Os03g0222600 protein (Os03g0222600) in Oryza sativa

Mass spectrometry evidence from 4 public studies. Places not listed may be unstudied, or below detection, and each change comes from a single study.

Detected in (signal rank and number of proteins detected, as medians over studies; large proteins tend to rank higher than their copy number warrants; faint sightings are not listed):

shoot: #2200 of 4300 (1 study)
shoot (Oryza sativa with Rhizoctonia solani): #2300 of 4300 (1 study)
leaf: #3300 of 7700 (2 studies, 3200 to 3500)
seedling: #2900 of 4200 (1 study)

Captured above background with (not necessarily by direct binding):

pull-downs from native extracts of 2-week-old rice seedlings; pull-down from GPX1-overexpressing line vs wild type: 2.8× (n=3)

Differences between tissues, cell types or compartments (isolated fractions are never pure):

Oryza sativa; seed vs leaf: 8.5× higher (n=3)